**Zar1l (Protein ZAR1-like) in Mus musculus [C3VD30]**

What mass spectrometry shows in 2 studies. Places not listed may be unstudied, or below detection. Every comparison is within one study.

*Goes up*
oocytes isolated from mouse ovaries | postnatal day 5 vs day 2 | quantified only in P5 (n=6)
oocytes isolated from mouse ovaries | postnatal day 10 vs day 5 | 2.3x (n=6)
oocytes isolated from mouse ovaries | postnatal day 15 vs day 10 | 3.7x (n=6)

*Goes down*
oocyte-like cells (mini-oocytes) induced in culture from mouse embryonic stem cells vs fully grown oocytes collected from ovaries of mice | 4F mini-oocytes (day 21) vs in vivo fully grown oocytes | 4.8x (n=3)
oocyte-like cells (mini-oocytes) induced in culture from mouse embryonic stem cells vs fully grown oocytes collected from ovaries of mice | 8F mini-oocytes (day 21) vs in vivo fully grown oocytes | 4x (n=3)